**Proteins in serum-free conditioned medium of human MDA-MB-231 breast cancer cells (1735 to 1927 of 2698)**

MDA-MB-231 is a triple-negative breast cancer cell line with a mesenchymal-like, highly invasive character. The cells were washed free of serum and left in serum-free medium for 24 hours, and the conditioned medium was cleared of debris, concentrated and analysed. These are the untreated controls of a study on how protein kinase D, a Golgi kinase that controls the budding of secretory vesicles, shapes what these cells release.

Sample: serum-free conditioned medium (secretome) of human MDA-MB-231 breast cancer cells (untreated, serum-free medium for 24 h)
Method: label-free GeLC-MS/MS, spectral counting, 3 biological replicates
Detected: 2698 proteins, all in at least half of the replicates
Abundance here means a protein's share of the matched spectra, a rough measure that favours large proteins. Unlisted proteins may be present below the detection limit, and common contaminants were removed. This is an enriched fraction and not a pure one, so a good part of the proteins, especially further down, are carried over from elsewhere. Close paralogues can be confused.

POLR2G: 73 ppm, detected in 2 of 3, known location: nucleus; TBC1D13: 73 ppm, detected in 2 of 3, known location: membrane and cytoplasm; CSRP2: 73 ppm, detected in 2 of 3, known location: nucleus; TOLLIP: 73 ppm, detected in 2 of 3, known location: cytoplasm and endosome; AGR2/AGR3: 73 ppm, detected in 2 of 3, known location: secreted and endoplasmic reticulum; GPRC5A: 72 ppm, known location: cell membrane and cytoplasmic vesicle membrane; ATP1B3: 72 ppm, known location: apical cell membrane and basolateral cell membrane; SLC7A5/SLC7A7: 72 ppm, known location: apical cell membrane and cell membrane; SNX2: 72 ppm, known location: early endosome membrane and cell projection; EIPR1: 72 ppm, known location: Golgi; ATP5F1A: 72 ppm, known location: mitochondrion and cell membrane; CD46: 72 ppm, known location: cytoplasmic vesicle and secretory vesicle; HMBS: 72 ppm, known location: cytoplasm and cytosol; ITGA1: 72 ppm, known location: membrane; ADISSP: 72 ppm, detected in 2 of 3, known location: secreted.
EFNA1: 71 ppm, known location: cell membrane and secreted; ACTR1B: 71 ppm, known location: cytoplasm and cytoskeleton; FAHD2A/FAHD2B: 71 ppm, known location: mitochondrion; UBE2S: 71 ppm; ARHGAP17: 71 ppm, known location: membrane and cytoplasm; TWSG1: 71 ppm, known location: secreted; SHMT1: 71 ppm, known location: cytoplasm; B4GALT3: 71 ppm, known location: Golgi; ITCH/WWP1/WWP2: 71 ppm, known location: cell membrane and cytoplasm; GIPC1/GIPC3: 71 ppm, known location: cytoplasm and membrane; MYO6: 71 ppm, known location: Golgi and nucleus; MICB: 71 ppm, known location: cell membrane; HS3ST1: 71 ppm, known location: Golgi; RALA: 71 ppm, known location: cell membrane and cleavage furrow; CROCC/CROCCP3: 71 ppm, known location: cytoplasm and cytoskeleton.
RGMB: 70 ppm, known location: cell membrane and membrane raft; NXPE3: 70 ppm, known location: secreted; PDGFRB: 70 ppm, known location: cell membrane and cytoplasmic vesicle; DRG1: 70 ppm, known location: nucleus and cytoplasm; APIP: 70 ppm, known location: cytoplasm; ABHD10: 70 ppm, known location: mitochondrion; EXOSC8: 70 ppm, known location: cytoplasm and nucleus; SEC24A: 69 ppm, known location: cytoplasmic vesicle and copii-coated vesicle membrane; KDM1A: 69 ppm, known location: nucleus and chromosome; RABGGTB: 69 ppm; SMYD5: 69 ppm, known location: cytoplasm; PAAF1: 68 ppm; PPP6C: 68 ppm, known location: mitochondrion and cytoplasm; DOCK7: 68 ppm, known location: cell projection and axon; ACYP1: 67 ppm, detected in 2 of 3.
SMAP1: 67 ppm, detected in 2 of 3, known location: cell membrane; TMED10: 67 ppm, detected in 2 of 3, known location: endoplasmic reticulum and Golgi; SUMO2/SUMO4/SUMO3: 67 ppm, detected in 2 of 3, known location: nucleus and pml body; GLTP: 67 ppm, detected in 2 of 3, known location: cytoplasm; SNX12: 67 ppm, detected in 2 of 3, known location: membrane; TXNDC12: 67 ppm, detected in 2 of 3, known location: endoplasmic reticulum; LARP7: 66 ppm, detected in 2 of 3, known location: nucleus and nucleoplasm; ITM2B: 66 ppm, detected in 2 of 3, known location: Golgi and cell membrane; NMI: 66 ppm, detected in 2 of 3, known location: cytoplasm and nucleus; ABI1: 66 ppm, detected in 2 of 3, known location: cytoplasm and nucleus; DCTN3: 66 ppm, detected in 2 of 3, known location: cytoplasm and cytoskeleton; VRK1: 66 ppm, detected in 2 of 3, known location: nucleus and cytoplasm; SNRPD1: 66 ppm, detected in 2 of 3, known location: cytoplasm and cytosol; MORF4L1: 66 ppm, detected in 2 of 3, known location: nucleus; CKAP4: 66 ppm, detected in 2 of 3, known location: endoplasmic reticulum and cell membrane.
SNAPIN: 66 ppm, detected in 2 of 3, known location: membrane and cytoplasm; DCUN1D5: 66 ppm, detected in 2 of 3, known location: nucleus and cytoplasm; SMU1: 66 ppm, detected in 2 of 3, known location: cytoplasm and nucleus; GNG12: 66 ppm, detected in 2 of 3, known location: cell membrane; COPZ1: 66 ppm, detected in 2 of 3, known location: cytoplasm and Golgi; PFDN5: 66 ppm, detected in 2 of 3, known location: nucleus and cytoplasm; RGS10: 66 ppm, detected in 2 of 3, known location: cytoplasm and cytosol; SRP72: 65 ppm, known location: cytoplasm and endoplasmic reticulum; BAIAP2: 65 ppm, known location: cytoplasm and membrane; OTUB2: 65 ppm; CSK/MATK: 65 ppm, known location: cytoplasm and cell membrane; IRF3: 65 ppm, known location: cytoplasm and nucleus; TPM1: 65 ppm, known location: cytoplasm and cytoskeleton; UBE4A: 65 ppm, known location: cytoplasm; RRAS: 65 ppm, known location: cell membrane.
RARRES2: 65 ppm, detected in 2 of 3, known location: secreted; RPS14: 65 ppm, detected in 2 of 3, known location: cytoplasm and nucleus; NUDT3: 65 ppm, detected in 2 of 3, known location: cytoplasm and nucleus; ADAMTS15: 65 ppm, detected in 2 of 3, known location: secreted and extracellular space; RALB: 64 ppm, known location: cell membrane and midbody; NUP43: 64 ppm, known location: chromosome and centromere; ME2: 64 ppm, known location: mitochondrion; PBDC1: 64 ppm; PCNP: 64 ppm, known location: nucleus; GMDS: 64 ppm; HERC4: 64 ppm, known location: cytoplasm and cytosol; IAH1: 64 ppm; LYPLAL1: 64 ppm, known location: cytoplasm and cytosol; MARCKSL1: 64 ppm, known location: cytoplasm and cytoskeleton; NCOA5: 64 ppm, known location: nucleus.
CRIP2: 64 ppm; LRG1: 64 ppm, known location: secreted; PLPBP: 64 ppm; ACOX3: 64 ppm, known location: peroxisome; RPL29: 64 ppm, known location: cytoplasm; OGA: 64 ppm, known location: nucleus and cytoplasm; GAPVD1: 64 ppm, known location: membrane and endosome; STAG2/STAG3: 64 ppm, known location: nucleus and chromosome; SLK: 64 ppm, known location: cytoplasm; ARHGEF1: 64 ppm, known location: cytoplasm and membrane; VPS33A: 64 ppm, known location: cytoplasmic vesicle and late endosome membrane; MSRA: 64 ppm, detected in 2 of 3, known location: mitochondrion and cytoplasm; ETFB: 63 ppm, known location: mitochondrion; TSPAN14: 63 ppm, known location: cell membrane; FAHD1: 63 ppm, known location: mitochondrion and cytoplasm.
SKIC8: 63 ppm, known location: nucleus and cytoplasm; IL1RAP: 63 ppm, known location: cell membrane and secreted; OSTF1: 63 ppm, known location: cytoplasm; PURA: 63 ppm, known location: nucleus; CRYZL1: 63 ppm, known location: early endosome; CIAO1: 63 ppm, known location: cytoplasm; TMED9: 63 ppm, known location: endoplasmic reticulum and Golgi; GXYLT1: 63 ppm, known location: membrane; VLDLR: 63 ppm, known location: cell membrane and membrane; C11orf68: 63 ppm; RRAS2: 63 ppm, known location: cell membrane and Golgi; PCYT2: 63 ppm; CPSF3: 63 ppm, known location: nucleus; SF1: 63 ppm, known location: nucleus; DCUN1D1: 63 ppm, known location: nucleus and cytoplasm.
AACS: 63 ppm, known location: cytoplasm and cytosol; PPP4R3A/PPP4R3B: 62 ppm, known location: cytoplasm and cytoskeleton; GSTT2/GSTT2B/GSTT1: 62 ppm, known location: cytoplasm and cytosol; ZFR: 62 ppm, known location: nucleus and cytoplasm; SLC38A2: 62 ppm, known location: cell membrane; MEGF6: 62 ppm, known location: secreted; NRG1: 61 ppm, known location: cell membrane and secreted; TP53BP1: 61 ppm, known location: nucleus and chromosome; UTP25: 61 ppm, detected in 2 of 3, known location: nucleus and nucleolus; ATP6V1G1/ATP6V1G2: 61 ppm, detected in 2 of 3, known location: apical cell membrane; CLIC6/CLIC5: 61 ppm, detected in 2 of 3, known location: cytoplasm and cell membrane; CYB5A: 60 ppm, detected in 2 of 3, known location: endoplasmic reticulum and microsome membrane; SLPI: 60 ppm, detected in 2 of 3, known location: secreted; MAP1S: 60 ppm, detected in 2 of 3, known location: nucleus and cytoplasm; TIMM9: 60 ppm, detected in 2 of 3, known location: mitochondrion.
NAA20: 59 ppm, detected in 2 of 3, known location: cytoplasm and nucleus; SF3B6: 59 ppm, detected in 2 of 3, known location: nucleus; RUFY1: 59 ppm, detected in 2 of 3, known location: early endosome membrane; RPL26: 59 ppm, detected in 2 of 3, known location: cytoplasm; S100P: 59 ppm, detected in 2 of 3, known location: nucleus and cytoplasm; GLRX5: 59 ppm, detected in 2 of 3, known location: mitochondrion; SUMO1/SUMO1P1: 59 ppm, detected in 2 of 3, known location: nucleus and cytoplasm; TRMT112: 59 ppm, detected in 2 of 3, known location: nucleus and nucleoplasm; TTC9C: 59 ppm, detected in 2 of 3; RAB18: 59 ppm, detected in 2 of 3, known location: endoplasmic reticulum and Golgi; DIABLO: 59 ppm, detected in 2 of 3, known location: mitochondrion and cytoplasm; RPL28: 59 ppm, detected in 2 of 3, known location: cytoplasm; PMVK: 59 ppm, detected in 2 of 3, known location: cytoplasm and cytosol; GABARAP: 59 ppm, detected in 2 of 3, known location: cytoplasmic vesicle and autophagosome membrane; AREG: 59 ppm, detected in 2 of 3, known location: membrane.
CRABP2: 59 ppm, detected in 2 of 3, known location: cytoplasm and endoplasmic reticulum; MIX23: 59 ppm, detected in 2 of 3; SRP19: 59 ppm, detected in 2 of 3, known location: cytoplasm and nucleus; ABRACL: 59 ppm, detected in 2 of 3; GNA11/GNA14: 58 ppm, known location: cell membrane and cytoplasm; CAMK2D: 58 ppm, known location: cell membrane and sarcolemma; GBP2: 58 ppm, known location: cytoplasmic vesicle membrane and Golgi; POLR2D: 58 ppm, detected in 2 of 3, known location: nucleus; TNFRSF1A: 58 ppm, detected in 2 of 3, known location: cell membrane and Golgi; NT5C2: 58 ppm, detected in 2 of 3, known location: cytoplasm and cytosol; CPNE3: 58 ppm, detected in 2 of 3, known location: nucleus and cytoplasm; CD14: 58 ppm, detected in 2 of 3, known location: cell membrane and secreted; PPP1R14B: 58 ppm, detected in 2 of 3, known location: cytoplasm; ARFIP1: 58 ppm, detected in 2 of 3, known location: Golgi; PPP1CC: 57 ppm, known location: cytoplasm and nucleus.
FAM98B: 57 ppm, known location: nucleus and cytoplasm; PDGFRL: 57 ppm, known location: secreted; CLTB: 57 ppm, known location: cytoplasmic vesicle membrane and membrane; ANXA4: 57 ppm, known location: zymogen granule membrane; ST8SIA4: 57 ppm, known location: Golgi and secreted; TPD52: 57 ppm; ACP5: 57 ppm, known location: lysosome; PTER: 57 ppm, known location: cytoplasm and cytosol; CTH: 57 ppm, known location: cytoplasm; FARP1: 57 ppm, known location: cell membrane and synapse; HS6ST1: 57 ppm, known location: membrane; RRAGC/RRAGD: 57 ppm, known location: cytoplasm and nucleus; ANTXR1: 57 ppm, known location: cell membrane and cell projection; WDR43: 57 ppm, known location: nucleus and nucleolus; CHMP4B: 57 ppm, known location: cytoplasm and cytosol.
FNBP1: 57 ppm, known location: cytoplasm and cytoskeleton; ATG3: 57 ppm, detected in 2 of 3, known location: cytoplasm; BANF1: 57 ppm, detected in 2 of 3, known location: nucleus and chromosome; FZD6: 56 ppm, known location: membrane and cell membrane; DCAF8: 56 ppm, known location: nucleus and cytoplasm; CSNK2B: 56 ppm, known location: nucleus; CBX5: 56 ppm, known location: nucleus and chromosome; GNA13: 56 ppm, known location: cell membrane and melanosome; STAU1: 56 ppm, known location: cytoplasm and rough endoplasmic reticulum; AP1G2: 56 ppm, known location: Golgi and cytoplasmic vesicle membrane; EHD2: 56 ppm, known location: cell membrane and membrane; STAM: 56 ppm, known location: cytoplasm and early endosome membrane; ANGPTL4: 56 ppm, known location: secreted and extracellular space.